**Mus musculus Centriolar satellite-associated tubulin polyglutamylase complex regulator 1 (Cstpp1)**

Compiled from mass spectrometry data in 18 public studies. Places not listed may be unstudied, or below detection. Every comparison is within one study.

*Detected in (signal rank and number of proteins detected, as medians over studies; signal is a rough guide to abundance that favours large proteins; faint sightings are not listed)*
round spermatids	no. 3300 of 6100 (2 studies, 2800 to 3800)
cortical neurons	no. 4000 of 6000 (1 study)
femur	no. 4100 of 6200 (1 study)
primary neurons	no. 5000 of 9200 (1 study)
cerebral cortex	no. 4600 of 7800 (2 studies, 3700 to 5500)
testis	no. 4900 of 8400 (1 study)
striatum	no. 5300 of 8800 (1 study)
hippocampus	no. 5400 of 8400 (1 study)
brain	no. 5600 of 8600 (4 studies, 3800 to 6300)
glomeruli	no. 6600 of 9700 (1 study)

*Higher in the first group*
sorted male germ cells from mouse testis | early pachytene vs zygotene spermatocytes | 2x (n=3)

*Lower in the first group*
brain of C57BL/6J mice | 4 weeks vs 1 week of age | 1.8x (n=9)
CD8+ T cells from wild-type mice | CD3/CD28 stimulation for 48 h vs not stimulated, Foxk1 knockout | 3.5x (n=4)
mouse embryonic fibroblasts with wild-type eIF2α (S/S) | 200 nM halofuginone (5 h) vs untreated, in eIF2α S/S cells | 1.3x (n=2)
mouse embryonic fibroblasts with non-phosphorylatable eIF2α (S51A, A/A) | 200 nM halofuginone (5 h) vs untreated, in eIF2α A/A cells | 1.4x (n=2)

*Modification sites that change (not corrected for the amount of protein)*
S296 phosphorylation (Q8BHR8): ULK1/ULK2 double knockout mouse embryonic fibroblasts | HBSS starvation (1 h) vs fed DMEM, in ULK1-re-expressing cells | 2.1x higher (n=5)
T298 phosphorylation (Q8BHR8): ULK1/ULK2 double knockout mouse embryonic fibroblasts | HBSS starvation (1 h) vs fed DMEM, in ULK1-re-expressing cells | 1.8x higher (n=5)